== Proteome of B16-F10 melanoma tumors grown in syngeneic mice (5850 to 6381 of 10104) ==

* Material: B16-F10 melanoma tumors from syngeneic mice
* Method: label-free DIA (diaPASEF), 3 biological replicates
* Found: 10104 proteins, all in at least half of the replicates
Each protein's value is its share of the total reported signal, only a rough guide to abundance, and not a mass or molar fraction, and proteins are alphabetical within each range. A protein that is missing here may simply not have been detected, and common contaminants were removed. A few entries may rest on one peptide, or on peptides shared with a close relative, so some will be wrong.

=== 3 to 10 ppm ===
* Mth938 domain-containing protein (Aamdc)
* Phospholipid-transporting ATPase ABCA3 (Abca3)
* Putative protein-lysine deacylase ABHD14B (Abhd14b)
* Alpha/beta hydrolase domain-containing protein 17A (Abhd17a)
* Acyl-CoA-binding domain-containing protein 6 (Acbd6)
* Acetyl-coenzyme A synthetase 2-like, mitochondrial (Acss1)
* Adenosine deaminase (Ada)
* Uncharacterized aarF domain-containing protein kinase 2 (Adck2)
* Uncharacterized aarF domain-containing protein kinase 5 (Adck5)
* Adhesion G protein-coupled receptor F5 (Adgrf5)
* Zinc finger protein AEBP2 (Aebp2)
* Actin filament-associated protein 1 (Afap1)
* ATPase family gene 2 protein homolog B (Afg2b)
* Activating molecule in BECN1-regulated autophagy protein 1 (Ambra1)
* Angiomotin-like protein 1 (Amotl1)
* Anaphase-promoting complex subunit 16 (Anapc16)
* Anaphase-promoting complex subunit 2 (Anapc2)
* Angiopoietin-2 (Angpt2)
* Ankyrin repeat domain-containing protein 13A (Ankrd13a)
* Serine/threonine-protein phosphatase 6 regulatory ankyrin repeat subunit A (Ankrd28)
* AP-4 complex subunit mu-1 (Ap4m1)
* AP-5 complex subunit beta-1 (Ap5b1)
* AP-5 complex subunit sigma-1 (Ap5s1)
* AP-5 complex subunit zeta-1 (Ap5z1)
* Gamma-secretase subunit APH-1B (Aph1b)
* Apolipoprotein C-II (Apoc2)
* Apolipoprotein F (Apof)
* Cotranscriptional regulator ARB2A (Arb2a)
* Rho GTPase-activating protein 39 (Arhgap39)
* Rho GTPase-activating protein 6 (Arhgap6)
* Rho guanine nucleotide exchange factor 10-like protein (Arhgef10l)
* AT-rich interactive domain-containing protein 4A (Arid4a)
* ADP-ribosylation factor-like protein 15 (Arl15)
* Armadillo repeat-containing protein 5 (Armc5)
* Beta-arrestin-2 (Arrb2)
* Ecto-ADP-ribosyltransferase 3 (Art3)
* Splicing regulator ARVCF (Arvcf)
* Adipocyte-related X-chromosome expressed sequence 1 (Arxes1/Arxes2)
* Cyclic AMP-dependent transcription factor ATF-1 (Atf1)
* Ubiquitin-like protein ATG12 (Atg12)
* Autophagy-related protein 16-1 (Atg16l1)
* Autophagy-related protein 2 homolog A (Atg2a)
* ATP synthase F(0) complex subunit C2, mitochondrial (Atp5mc2)
* Phospholipid-transporting ATPase ID (Atp8b2)
* ATP synthase subunit C lysine N-methyltransferase (Atpsckmt)
* Serine/threonine-protein kinase ATR (Atr)
* Bublin coiled-coil protein (Bbln)
* BBSome complex member BBS7 (Bbs7)
* Breakpoint cluster region protein (Bcr)
* BEN domain-containing protein 3 (Bend3)
* Bridging integrator 3 (Bin3)
* Tyrosine-protein kinase Blk (Blk)
* Biogenesis of lysosome-related organelles complex 1 subunit 3 (Bloc1s3)
* BolA-like protein 3 (Bola3)
* Breast cancer type 1 susceptibility protein homolog (Brca1)
* Lys-63-specific deubiquitinase BRCC36-like (Brcc3dc)
* Bromodomain-containing protein 1 (Brd1)
* Bromodomain-containing protein 9 (Brd9)
* Transcription factor IIIB 90 kDa subunit (Brf1)
* Breast cancer metastasis-suppressor 1-like protein (Brms1l)
* Complement C1q tumor necrosis factor-related protein 5 (C1qtnf5)
* Complement C1r-A subcomponent (C1ra)
* C2 domain-containing protein 2 (C2cd2)
* Calcium-binding protein 39-like (Cab39l)
* Calpain-15 (Capn15)
* Calpain-5 (Capn5)
* Caspase-7 (Casp7)
* Calpastatin (Cast)
* Coiled-coil domain-containing protein 171 (Ccdc171)
* Coiled-coil domain-containing protein 43 (Ccdc43)
* Coiled-coil domain-containing protein 50 (Ccdc50)
* CCN family member 1 (Ccn1)
* Cyclin-Y (Ccny)
* Programmed cell death 1 ligand 1 (Cd274)
* CD48 antigen (Cd48)
* SLAM family member 5 (Cd84)
* CD9 antigen (Cd9)
* Cell division cycle-associated protein 3 (Cdca3)
* Cell division cycle-associated 7-like protein (Cdca7l)
* CDK5 regulatory subunit-associated protein 2 (Cdk5rap2)
* Cyclin-dependent kinase 6 (Cdk6)
* Cell adhesion molecule CEACAM1 (Ceacam1)
* Major centromere autoantigen B (Cenpb)
* Ceramide transfer protein (Cert1)
* Cilia- and flagella-associated protein 36 (Cfap36)
* Cilia- and flagella-associated protein 58 (Cfap58)
* Complement factor D (Cfd)
* Cell growth regulator with RING finger domain protein 1 (Cgrrf1)
* Chromodomain-helicase-DNA-binding protein 1-like (Chd1l)
* Chromatin accessibility complex protein 1 (Chrac1)
* Carbohydrate sulfotransferase 12 (Chst12)
* H(+)/Cl(-) exchange transporter 6 (Clcn6)
* C-type lectin domain family 12 member A (Clec12a)
* Dual specificity protein kinase CLK1 (Clk1)
* Protein CLN8 (Cln8)
* CKLF-like MARVEL transmembrane domain-containing protein 5 (Cmtm5)
* CCR4-NOT transcription complex subunit 8 (Cnot8)
* Ciliary neurotrophic factor receptor subunit alpha (Cntfr)
* Cytochrome c oxidase assembly factor 5 (Coa5)
* Cordon-bleu protein-like 1 (Cobll1)
* Collagen alpha-2(V) chain (Col5a2)
* 4-hydroxybenzoate polyprenyltransferase, mitochondrial (Coq2)
* Cytochrome c oxidase subunit 4 isoform 2, mitochondrial (Cox4i2)
* Cytochrome c oxidase subunit 7A1, mitochondrial (Cox7a1)
* DNA-directed RNA polymerase III subunit RPC9 (Crcp)
* Lambda-crystallin homolog (Cryl1)
* Chondroitin sulfate N-acetylgalactosaminyltransferase 2 (Csgalnact2)
* Cysteine and glycine-rich protein 2 (Csrp2)
* Collagen triple helix repeat-containing protein 1 (Cthrc1)
* Catenin alpha-2 (Ctnna2)
* Cystinosin (Ctns)
* Pro-cathepsin H (Ctsh)
* Cathepsin K (Ctsk)
* CWF19-like protein 2 (Cwf19l2)
* C-X-C motif chemokine 10 (Cxcl10)
* Lysosomal membrane ascorbate-dependent ferrireductase CYB561A3 (Cyb561a3)
* DDB1- and CUL4-associated factor 5 (Dcaf5)
* Discoidin, CUB and LCCL domain-containing protein 2 (Dcbld2)
* mRNA-decapping enzyme 1A (Dcp1a)
* Epithelial discoidin domain-containing receptor 1 (Ddr1)
* DENN domain-containing protein 2B (Dennd2b)
* Diacylglycerol kinase zeta (Dgkz)
* Polyprenol dehydrogenase (Dhrsx)
* Endoribonuclease Dicer (Dicer1)
* Deoxyribonuclease-1-like 1 (Dnase1l1)
* Deoxyribonuclease-2-alpha (Dnase2)
* Dedicator of cytokinesis protein 9 (Dock9)
* Dipeptidase 1 (Dpep1)
* Diphthine methyl ester synthase (Dph5)
* DNA damage-regulated autophagy modulator protein 2 (Dram2)
* Kinetochore-associated protein DSN1 homolog (Dsn1)
* RNA/RNP complex-1-interacting phosphatase (Dusp11)
* Dual specificity protein phosphatase 12 (Dusp12)
* Dynein light chain Tctex-type protein 2B (Dynlt2b)
* Nondiscriminating glutamyl-tRNA synthetase EARS2, mitochondrial (Ears2)
* ER degradation-enhancing alpha-mannosidase-like protein 1 (Edem1)
* EGF-like repeat and discoidin I-like domain-containing protein 3 (Edil3)
* EEF1A lysine methyltransferase 2 (Eef1akmt2)
* EEF1AKMT4-ECE2 readthrough transcript protein (Eef1akmt4-Ece2)
* Eukaryotic translation initiation factor 4E type 3 (Eif4e3)
* ETS-related transcription factor Elf-2 (Elf2)
* Very long chain fatty acid elongase 7 (Elovl7)
* Ephrin type-B receptor 3 (Ephb3)
* EPM2A-interacting protein 1 (Epm2aip1)
* Epsin-1 (Epn1)
* Epiplakin (Eppk1)
* Epidermal growth factor receptor kinase substrate 8-like protein 2 (Eps8l2)
* DNA excision repair protein ERCC-5 (Ercc5)
* Electron transfer flavoprotein regulatory factor 1 (Etfrf1)
* Ethanolamine kinase 1 (Etnk1)
* Exocyst complex component 6 (Exoc6)
* Coagulation factor VIII (F8)
* Protein FAM234B (Fam234b)
* Protein FAM32A (Fam32a)
* F-box only protein 28 (Fbxo28)
* F-box only protein 3 (Fbxo3)
* Ferredoxin-2, mitochondrial (Fdx2)
* Polyphosphoinositide phosphatase (Fig4)
* Flt3-interacting zinc finger protein 1 (Fiz1)
* Formin-binding protein 1 (Fnbp1)
* Folate receptor beta (Folr2)
* Forkhead box protein P1 (Foxp1)
* Tyrosine-protein kinase FRK (Frk)
* Tyrosine-protein kinase Fyn (Fyn)
* Glucose-6-phosphatase 3 (G6pc3)
* Gigaxonin (Gan)
* GATA zinc finger domain-containing protein 1 (Gatad1)
* Glycine amidinotransferase, mitochondrial (Gatm)
* Gamma-glutamylcyclotransferase (Ggct)
* Glutathione hydrolase 5 proenzyme (Ggt5)
* DNA replication complex GINS protein PSF1 (Gins1)
* DNA replication complex GINS protein PSF2 (Gins2)
* DNA replication complex GINS protein PSF3 (Gins3)
* DNA replication complex GINS protein SLD5 (Gins4)
* ARF GTPase-activating protein GIT2 (Git2)
* Glucocorticoid modulatory element-binding protein 2 (Gmeb2)
* Golgin subfamily A member 3 (Golga3)
* G patch domain-containing protein 1 (Gpatch1)
* Glycosylphosphatidylinositol-anchored high density lipoprotein-binding protein 1 (Gpihbp1)
* GPN-loop GTPase 1 (Gpn1)
* GRAM domain-containing protein 4 (Gramd4)
* Interferon-induced very large GTPase 1 (Gvin1)
* Histone H1.1 (H1-1)
* Histone H2AX (H2ax)
* Histone H3.3C (H3-5)
* Hematopoietic lineage cell-specific protein (Hcls1)
* Heme-binding protein 1 (Hebp1)
* 3'-5' exoribonuclease HELZ2 (Helz2)
* Protein-cysteine N-palmitoyltransferase HHAT (Hhat)
* Hypoxia-inducible lipid droplet-associated protein (Hilpda)
* High mobility group protein HMGI-C (Hmga2)
* High mobility group protein B3 (Hmgb3)
* BLOC-2 complex member HPS3 (Hps3)
* BLOC-2 complex member HPS5 (Hps5)
* Heat shock factor protein 1 (Hsf1)
* Hyaluronidase-1 (Hyal1)
* Alpha-L-iduronidase (Idua)
* Interferon-induced helicase C domain-containing protein 1 (Ifih1)
* Interferon alpha/beta receptor 2 (Ifnar2)
* Immunoglobulin kappa chain variable 9-120 (Igkv9-120)
* Immunoglobulin superfamily member 1 (Igsf1)
* Inner centromere protein (Incenp)
* Phosphatidylinositide phosphatase SAC2 (Inpp5f)
* Protein inscuteable homolog (Insc)
* Integrator complex subunit 15 (Ints15)
* IQ calmodulin-binding motif-containing protein 1 (Iqcb1)
* Immunity-related GTPase family Q protein (Irgq)
* KICSTOR complex protein ITFG2 (Itfg2)
* Integrin alpha-3 (Itga3)
* Integrin alpha-L (Itgal)
* Protein ITPRID2 (Itprid2)
* Probable JmjC domain-containing histone demethylation protein 2C (Jmjd1c)
* Histone acetyltransferase KAT2A (Kat2a)
* Histone acetyltransferase KAT5 (Kat5)
* Katanin p60 ATPase-containing subunit A1 (Katna1)
* Katanin p80 WD40 repeat-containing subunit B1 (Katnb1)
* ER lumen protein-retaining receptor 3 (Kdelr3)
* Kinesin-like protein KIF20A (Kif20a)
* Kinesin-like protein KIF21B (Kif21b)
* Lysine-rich nucleolar protein 1 (Knop1)
* Small kinetochore-associated protein (Knstrn)
* Laminin subunit gamma-2 (Lamc2)
* Leukocyte receptor cluster member 8 homolog (Leng8)
* Phospholysine phosphohistidine inorganic pyrophosphate phosphatase (Lhpp)
* Hormone-sensitive lipase (Lipe)
* Leucine-rich repeat-containing protein 20 (Lrrc20)
* Leucine-rich repeat-containing protein 41 (Lrrc41)
* Latent-transforming growth factor beta-binding protein 3 (Ltbp3)
* Lactotransferrin (Ltf)
* Complex III assembly factor LYRM7 (Lyrm7)
* Core histone macro-H2A.2 (Macroh2a2)
* MAPK-interacting and spindle-stabilizing protein-like (Mapk1ip1l)
* MAP kinase-activated protein kinase 3 (Mapkapk3)
* Meiosis regulator and mRNA stability factor 1 (Marf1)
* MARVEL domain-containing protein 1 (Marveld1)
* Acyl-coenzyme A thioesterase MBLAC2 (Mblac2)
* Membrane-bound transcription factor site-2 protease (Mbtps2)
* Melanocyte-stimulating hormone receptor (Mc1r)
* Mediator of RNA polymerase II transcription subunit 10 (Med10)
* Mediator of RNA polymerase II transcription subunit 18 (Med18)
* Mediator of RNA polymerase II transcription subunit 22 (Med22)
* Mediator of RNA polymerase II transcription subunit 4 (Med4)
* Myocyte-specific enhancer factor 2D (Mef2d)
* 12S rRNA N(4)-cytidine methyltransferase METTL15 (Mettl15)
* UNC93-like protein MFSD11 (Mfsd11)
* Calcium uptake protein 3, mitochondrial (Micu3)
* Major intrinsically disordered Notch2-binding receptor 1 (Minar1)
* Tectonic-like complex member MKS1 (Mks1)
* Protein MMS22-like (Mms22l)
* MOB kinase activator 2 (Mob2)
* Molybdenum cofactor biosynthesis protein 1 (Mocs1)
* ATPase MORC2A (Morc2a)
* MORC family CW-type zinc finger protein 3 (Morc3)
* Multiple PDZ domain protein (Mpdz)
* Metallophosphoesterase 1 (Mppe1)
* Mpv17-like protein 2 (Mpv17l2)
* MRG/MORF4L-binding protein (Mrgbp)
* Myocardin-related transcription factor B (Mrtfb)
* Homeobox protein MSX-1 (Msx1)
* Transcription termination factor 4, mitochondrial (Mterf4)
* Mitochondrial fission regulator 1 (Mtfr1)
* Translation initiation factor IF-3, mitochondrial (Mtif3)
* Phosphatidylinositol-3,5-bisphosphate 3-phosphatase MTMR14 (Mtmr14)
* Methionine synthase (Mtr)
* Peptide chain release factor 1-like, mitochondrial (Mtrf1l)
* Mitochondrial translation release factor in rescue (Mtrfr)
* Multivesicular body subunit 12A (Mvb12a)
* Multivesicular body subunit 12B (Mvb12b)
* Max-interacting protein 1 (Mxi1)
* Myosin-7 (Myh7)
* NGFI-A-binding protein 1 (Nab1)
* Neurobeachin-like protein 2 (Nbeal2)
* Nuclear receptor coactivator 6 (Ncoa6)
* Nuclear receptor corepressor 2 (Ncor2)
* Ubiquitin-like protein NEDD8 (Nedd8)
* Enhancer of filamentation 1 (Nedd9)
* Nexilin (Nexn)
* Merlin (Nf2)
* Nuclear factor NF-kappa-B p100 subunit (Nfkb2)
* Nuclear factor related to kappa-B-binding protein (Nfrkb)
* NHS-like protein 3 (Nhsl3)
* Ninjurin-1 (Ninj1)
* NF-kappa-B inhibitor-interacting Ras-like protein 2 (Nkiras2)
* NACHT, LRR and PYD domains-containing protein 10 (Nlrp10)
* Nucleoside diphosphate kinase homolog 7 (Nme7)
* Non-structural maintenance of chromosomes element 3 homolog (Nsmce3)
* Nuclear speckle splicing regulatory protein 1 (Nsrp1)
* Diphosphoinositol polyphosphate phosphohydrolase 2 (Nudt4)
* Mitochondrial coenzyme A diphosphatase NUDT8 (Nudt8)
* Numb-like protein (Numbl)
* ADP-ribose glycohydrolase OARD1 (Oard1)
* Inositol polyphosphate 5-phosphatase OCRL (Ocrl)
* Ubiquitin thioesterase OTUB2 (Otub2)
* Ig heavy chain V-III region J606 (P01801)
* Ig heavy chain V region 441 (P01806)
* Prolyl 3-hydroxylase 3 (P3h3)
* P2R1A-PPP2R2A-interacting phosphatase regulator 1 (Pabir1)
* Protein-arginine deiminase type-2 (Padi2)
* Palladin (Palld)
* Pantothenate kinase 3 (Pank3)
* Pannexin-1 (Panx1)
* Protein mono-ADP-ribosyltransferase PARP16 (Parp16)
* Poly [ADP-ribose] polymerase 2 (Parp2)
* Protein mono-ADP-ribosyltransferase PARP4 (Parp4)
* Protocadherin beta-14 (Pcdhb14)
* Polycomb group RING finger protein 2 (Pcgf2)
* Protein-L-isoaspartate O-methyltransferase domain-containing protein 1 (Pcmtd1)
* Programmed cell death protein 2-like (Pdcd2l)
* Dual 3',5'-cyclic-AMP and -GMP phosphodiesterase 11A (Pde11a)
* Retrotransposon-derived protein PEG10 (Peg10)
* 6-phosphofructo-2-kinase/fructose-2,6-bisphosphatase 4 (Pfkfb4)
* PHD finger protein 12 (Phf12)
* Pleckstrin homology-like domain family A member 1 (Phlda1)
* N-acetylglucosaminyl-phosphatidylinositol de-N-acetylase (Pigl)
* Phosphatidylinositol N-acetylglucosaminyltransferase subunit Q (Pigq)
* Phosphatidylinositol 5-phosphate 4-kinase type-2 beta (Pip4k2b)
* 1-phosphatidylinositol 4,5-bisphosphate phosphodiesterase delta-1 (Plcd1)
* Pleckstrin homology domain-containing family A member 2 (Plekha2)
* Pleckstrin homology domain-containing family A member 7 (Plekha7)
* Pleckstrin homology domain-containing family A member 8 (Plekha8)
* Pleckstrin homology domain-containing family B member 2 (Plekhb2)
* Pleckstrin homology domain-containing family F member 2 (Plekhf2)
* Pleckstrin homology domain-containing family H member 3 (Plekhh3)
* Pleckstrin homology domain-containing family M member 2 (Plekhm2)
* Polyamine-modulated factor 1 (Pmf1)
* POC1 centriolar protein homolog A (Poc1a)
* DNA polymerase epsilon subunit 2 (Pole2)
* DNA polymerase epsilon subunit 4 (Pole4)
* DNA-directed RNA polymerase III subunit RPC2 (Polr3b)
* Protein O-mannosyl-transferase 1 (Pomt1)
* Protein O-mannosyl-transferase 2 (Pomt2)
* Phosphopantothenoylcysteine decarboxylase (Ppcdc)
* 5'-AMP-activated protein kinase subunit gamma-2 (Prkag2)
* Vitamin K-dependent protein S (Pros1)
* Proline/serine-rich coiled-coil protein 1 (Psrc1)
* Tyrosine-protein phosphatase non-receptor type 12 (Ptpn12)
* tRNA pseudouridine(38/39) synthase (Pus3)
* Peroxisomal membrane protein 4 (Pxmp4)
* Paxillin (Pxn)
* 2-phosphoxylose phosphatase 1 (Pxylp1)
* Splicing factor C9orf78 homolog (Q3TQI7)
* Uncharacterized protein C3orf38 homolog (Q3TTL0)
* UPF0711 protein C18orf21 homolog (Q5XFZ0)
* Uncharacterized protein CXorf38 homolog (Q8C5K5)
* Uncharacterized protein C11orf98 homolog (Q9D937)
* Transcriptional regulator QRICH1 (Qrich1)
* Glutamine and serine-rich protein 1 (Qser1)
* Ras-related protein Rab-11A (Rab11a)
* Ras-related protein Rab-27B (Rab27b)
* Rab GTPase-activating protein 1-like (Rabgap1l)
* Cell cycle checkpoint protein RAD1 (Rad1)
* E3 ubiquitin-protein ligase RAD18 (Rad18)
* Ran-binding protein 10 (Ranbp10)
* RanBP-type and C3HC4-type zinc finger-containing protein 1 (Rbck1)
* Retinoblastoma-like protein 1 (Rbl1)
* Recombining binding protein suppressor of hairless (Rbpj)
* RNA-binding protein with multiple splicing 2 (Rbpms2)
* RCC1 and BTB domain-containing protein 2 (Rcbtb2)
* ATP-dependent DNA helicase Q1 (Recql)
* Receptor expression-enhancing protein 6 (Reep6)
* Beta-1,3-N-acetylglucosaminyltransferase radical fringe (Rfng)
* MHC class II regulatory factor RFX1 (Rfx1)
* Transcription factor RFX3 (Rfx3)
* Ral guanine nucleotide dissociation stimulator-like 3 (Rgl3)
* Regulator of G-protein signaling 19 (Rgs19)
* Serine/threonine-protein kinase RIO2 (Riok2)
* RING finger protein 11 (Rnf11)
* E3 ubiquitin-protein ligase RNF130 (Rnf130)
* E3 ubiquitin-protein ligase RNF139 (Rnf139)
* E3 ubiquitin-protein ligase RNF149 (Rnf149)
* RING finger protein 214 (Rnf214)
* mRNA-capping enzyme (Rngtt)
* Rho-associated protein kinase 1 (Rock1)
* Ribosomal protein S6 kinase alpha-1 (Rps6ka1)
* Ribosomal protein S6 kinase alpha-4 (Rps6ka4)
* Lysine-specific demethylase 9 (Rsbn1)
* Runt-related transcription factor 2 (Runx2)
* Sacsin (Sacs)
* Protein Smaug homolog 2 (Samd4b)
* Histone deacetylase complex subunit SAP30 (Sap30)
* Histone deacetylase complex subunit SAP30L (Sap30l)
* Small COPII coat GTPase SAR1A (Sar1a)
* Protein strawberry notch homolog 2 (Sbno2)
* Scavenger receptor class F member 1 (Scarf1)
* Sodium channel and clathrin linker 1 (Sclt1)
* Succinate dehydrogenase assembly factor 1, mitochondrial (Sdhaf1)
* Succinate dehydrogenase assembly factor 4, mitochondrial (Sdhaf4)
* Protein adenylyltransferase SelO, mitochondrial (Selenoo)
* Selenoprotein W (Selenow)
* Sentrin-specific protease 7 (Senp7)
* Serine protease inhibitor A3F (Serpina3f)
* Serpin B8 (Serpinb8)
* 14-3-3 protein sigma (Sfn)
* SH2B adapter protein 1 (Sh2b1)
* SH3 domain-binding glutamic acid-rich-like protein 2 (Sh3bgrl2)
* SH3 domain-binding protein 1 (Sh3bp1)
* SH3 domain-binding protein 4 (Sh3bp4)
* SH3KBP1-binding protein 1 (Shkbp1)
* Shieldin complex subunit 1 (Shld1)
* Suppressor of IKBKE 1 (Sike1)
* Signal-induced proliferation-associated 1-like protein 3 (Sipa1l3)
* SKA complex subunit 2 (Ska2)
* Histone RNA hairpin-binding protein (Slbp)
* Sialin (Slc17a5)
* MFS-type transporter SLC18B1 (Slc18b1)
* Reduced folate transporter (Slc19a1)
* Brain mitochondrial carrier protein 1 (Slc25a14)
* Mitochondrial adenyl nucleotide antiporter SLC25A25 (Slc25a25)
* Solute carrier family 25 member 34 (Slc25a34)
* UDP-N-acetylglucosamine transporter (Slc35a3)
* UDP-sugar transporter protein SLC35A5 (Slc35a5)
* Zinc transporter ZIP13 (Slc39a13)
* Sodium-dependent multivitamin transporter (Slc5a6)
* Solute carrier family 22 member 18 (Slc67a1)
* Sodium/hydrogen exchanger 1 (Slc9a1)
* SWI/SNF-related matrix-associated actin-dependent regulator of chromatin subfamily A-like protein 1 (Smarcal1)
* SWI/SNF-related matrix-associated actin-dependent regulator of chromatin subfamily D member 3 (Smarcd3)
* Serine/threonine-protein kinase SMG1 (Smg1)
* Small integral membrane protein 29 (Smim29)
* Survival motor neuron protein (Smn1)
* Snurportin-1 (Snupn)
* Sorting nexin-19 (Snx19)
* Sorting nexin-33 (Snx33)
* Sorting nexin-7 (Snx7)
* Transcription factor SOX-10 (Sox10)
* Transcription factor Sp3 (Sp3)
* Kinetochore protein Spc24 (Spc24)
* Spatacsin (Spg11)
* Sphingosine kinase 2 (Sphk2)
* Spindle and centriole-associated protein 1 (Spice1)
* Spindlin-4 (Spin4)
* Beta-galactoside alpha-2,6-sialyltransferase 1 (St6gal1)
* Double-stranded RNA-binding protein Staufen homolog 2 (Stau2)
* Serine/threonine-protein kinase 26 (Stk26)
* Stonin-1 (Ston1)
* Syntaxin-2 (Stx2)
* SURP and G-patch domain-containing protein 2 (Sugp2)
* STAGA complex 65 subunit gamma (Supt7l)
* TAF6-like RNA polymerase II p300/CBP-associated factor-associated factor 65 kDa subunit 6L (Taf6l)
* Transcription initiation factor TFIID subunit 7 (Taf7)
* Transport and Golgi organization protein 6 homolog (Tango6)
* TBC domain-containing protein kinase-like protein (Tbck)
* T-box transcription factor TBX3 (Tbx3)
* Tudor domain-containing protein 3 (Tdrd3)
* Tudor domain-containing protein 7 (Tdrd7)
* Transcription factor EB (Tfeb)
* Transforming growth factor beta-1 proprotein (Tgfb1)
* 52 kDa repressor of the inhibitor of the protein kinase (Thap12)
* TIMELESS-interacting protein (Tipin)
* Tight junction-associated protein 1 (Tjap1)
* Thymidine kinase 2, mitochondrial (Tk2)
* TLC domain-containing protein 1 (Tlcd1)
* Transducin-like enhancer protein 1 (Tle1)
* Serine/threonine-protein kinase tousled-like 1 (Tlk1)
* Toll-like receptor 13 (Tlr13)
* TM2 domain-containing protein 2 (Tm2d2)
* Translation machinery-associated protein 16 (Tma16)
* Transmembrane protein 107 (Tmem107)
* Transmembrane protein 119 (Tmem119)
* Transmembrane protein 120B (Tmem120b)
* Transmembrane protein 17 (Tmem17)
* Transmembrane protein 234 (Tmem234)
* Transmembrane protein 256 (Tmem256)
* Trimeric intracellular cation channel type B (Tmem38b)
* Transmembrane protein 50A (Tmem50a)
* Transmembrane protein 53 (Tmem53)
* Tropomodulin-4 (Tmod4)
* TNFAIP3-interacting protein 1 (Tnip1)
* Tonsoku-like protein (Tonsl)
* DNA topoisomerase 2-binding protein 1 (Topbp1)
* EKC/KEOPS complex subunit Tp53rkb (Tp53rkb)
* Tubulin polyglutamylase complex subunit 1 (Tpgs1)
* Tubulin polymerization-promoting protein (Tppp)
* TNF receptor-associated factor 4 (Traf4)
* Three-prime repair exonuclease 1 (Trex1)
* E3 ubiquitin-protein ligase TRIM11 (Trim11)
* Tripartite motif-containing protein 12A (Trim12a)
* Thyroid receptor-interacting protein 6 (Trip6)
* Telomerase RNA component interacting RNase (Trir)
* Pseudouridylate synthase TRUB2, mitochondrial (Trub2)
* Hamartin (Tsc1)
* Tuberin (Tsc2)
* tRNA-splicing endonuclease subunit Sen15 (Tsen15)
* tRNA-splicing endonuclease subunit Sen2 (Tsen2)
* Tsukushi (Tsku)
* Tetraspanin-15 (Tspan15)
* Tetraspanin-8 (Tspan8)
* Tetratricopeptide repeat protein 19, mitochondrial (Ttc19)
* Tetratricopeptide repeat protein 21B (Ttc21b)
* Tetratricopeptide repeat protein 5 (Ttc5)
* Tetratricopeptide repeat protein 9C (Ttc9c)
* Dual specificity protein kinase TTK (Ttk)
* Alpha-tocopherol transfer protein-like (Ttpal)
* Gamma-tubulin complex component 6 (Tubgcp6)
* Speckle targeted PIP5K1A-regulated poly(A) polymerase (Tut1)
* Thioredoxin reductase 3 (Txnrd3)
* Ubiquitin-like protein 7 (Ubl7)
* Ubiquitin domain-containing protein 1 (Ubtd1)
* UBX domain-containing protein 6 (Ubxn6)
* Protein unc-119 homolog A (Unc119)
* RING finger protein unkempt homolog (Unk)
* Uridine phosphorylase 1 (Upp1)
* Up-regulator of cell proliferation (Urgcp)
* Ubiquitin carboxyl-terminal hydrolase 25 (Usp25)
* Vang-like protein 2 (Vangl2)
* Vascular endothelial growth factor A, long form (Vegfa)
* Villin-like protein (Vill)
* Vacuolar protein sorting-associated protein 37A (Vps37a)
* WASH complex subunit 3 (Washc3)
* WD repeat-containing protein 35 (Wdr35)
* WD repeat-containing protein 44 (Wdr44)
* WD repeat-containing protein 70 (Wdr70)
* WD repeat-containing protein 76 (Wdr76)
* Xylosyltransferase 2 (Xylt2)
* Protein YIPF2 (Yipf2)
* Splicing factor YJU2 (Yju2)
* Transcriptional regulator Kaiso (Zbtb33)
* Zinc finger CCCH domain-containing protein 10 (Zc3h10)
* Zinc finger CCHC domain-containing protein 17 (Zcchc17)
* Zinc finger CCHC domain-containing protein 2 (Zcchc2)
* Palmitoyltransferase ZDHHC4 (Zdhhc4)
* Palmitoyltransferase ZDHHC7 (Zdhhc7)
* Zinc finger protein 292 (Zfp292)
* Zinc finger FYVE domain-containing protein 26 (Zfyve26)
* Zinc finger MYND domain-containing protein 11 (Zmynd11)
* Zinc finger protein 131 (Znf131)
* Zinc finger protein 280D (Znf280d)
* Zinc finger protein 516 (Znf516)
* Zinc finger protein 668 (Znf668)
* Zinc finger protein 692 (Znf692)
* Zinc finger protein 706 (Znf706)
* Zinc finger protein 771 (Znf771)